## Plp1 Myelin proteolipid protein in Rattus norvegicus

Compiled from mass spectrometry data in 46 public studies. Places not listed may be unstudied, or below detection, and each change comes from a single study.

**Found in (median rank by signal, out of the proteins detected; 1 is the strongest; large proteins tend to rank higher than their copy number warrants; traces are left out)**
- cerebral cortex; #1 of 3900 (1 study)
- spinal cord; #2 of 5500 (4 studies, 1 to 14)
- nucleus accumbens; #2 of 5900 (2 studies, 1 to 3)
- trigeminal ganglion; #3 of 4800 (1 study)
- spinal dorsal horn; #2 of 1700 (1 study)
- lateral septum; #5 of 3800 (1 study)
- neocortex; #5 of 3300 (1 study)
- hippocampus; #10 of 3800 (10 studies, middle half 4 to 18)
- cerebellar white matter; #18 of 4900 (1 study)
- brain; #15 of 3200 (9 studies, middle half 10 to 47)
- frontal cortex; #22 of 5800 (2 studies, 12 to 31)
- medial prefrontal cortex; #21 of 4500 (1 study)
- medial amygdala; #38 of 4500 (1 study)
- oligodendrocyte precursor cells; #120 of 3400 (1 study)
- cochlea; #110 of 2000 (1 study)
- ependymal cells; #97 of 1100 (1 study)
- cerebellum molecular layer; #240 of 5100 (1 study)
- cerebrospinal fluid; #200 of 480 (1 study)
- visual cortex; #1100 of 1900 (1 study)
- heart left ventricle; #1600 of 3400 (1 study)
- neurointermediate lobe of pituitary; #4300 of 7400 (2 studies, 4100 to 4500)
- heart; #4300 of 6700 (1 study)

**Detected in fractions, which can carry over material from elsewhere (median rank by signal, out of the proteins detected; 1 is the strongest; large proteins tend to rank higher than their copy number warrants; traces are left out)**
- frontal cortex, synaptosomes; #34 of 6700 (1 study)
- striatum, membranes; #32 of 2400 (1 study)
- hippocampus, synaptosomes; #37 of 2100 (1 study)
- brain, synaptic vesicles; #75 of 2300 (2 studies, 59 to 91)
- hippocampus, synaptoneurosomes; #160 of 3800 (1 study)

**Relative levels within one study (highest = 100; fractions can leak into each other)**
- brain 100, testis 1

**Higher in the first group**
- 6 days of differentiation vs undifferentiated, in primary oligodendrocyte precursor cells from neonatal rat cortex, differentiated in culture: 2.8x (n=2)
- cryoapplication spinal cord injury site vs intact (15 h), in spinal cord of adult Sprague-Dawley rats: 1.6x (n=2)

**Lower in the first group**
- NHE6 knockout vs wild type, in hippocampus of 8.5-month-old male rats: 3.2x (n=7)

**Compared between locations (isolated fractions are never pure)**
- brain vs liver, in Rattus norvegicus: quantified only in brain (n=3)
- liver vs brain, in Rattus norvegicus: quantified only in brain (n=8, technical repeats)